# Arabidopsis thaliana At3g15410 – Leucine-rich repeat (LRR) family protein

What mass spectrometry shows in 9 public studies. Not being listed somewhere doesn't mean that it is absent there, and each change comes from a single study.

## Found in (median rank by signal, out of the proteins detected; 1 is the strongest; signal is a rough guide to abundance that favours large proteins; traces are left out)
• root; no. 2400 of 7100 (2 studies, 2400 to 2500)
• leaf epidermis (Arabidopsis thaliana with Fusarium graminearum); no. 2100 of 3600 (1 study)
• seedling; no. 3400 of 6100 (4 studies, 2200 to 4000)
• whole plant; no. 4600 of 8500 (2 studies, 3600 to 5700)

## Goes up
• Arabidopsis thaliana Col-0 plants; nitrogen starvation vs control with nitrogen: 1.5x (n=4)

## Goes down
• whole seedlings of Arabidopsis thaliana Col-0 grown 3 days in the dark; 72 h white light vs 0 h (etiolated): 1.8x (n=3)
• Arabidopsis thaliana Col-0 plants; carbon starvation vs control with carbon: 2.4x (n=4)
• Arabidopsis thaliana plants; carbon starvation vs control with carbon, in atg8 nine-gene mutant: 6.5x (n=4)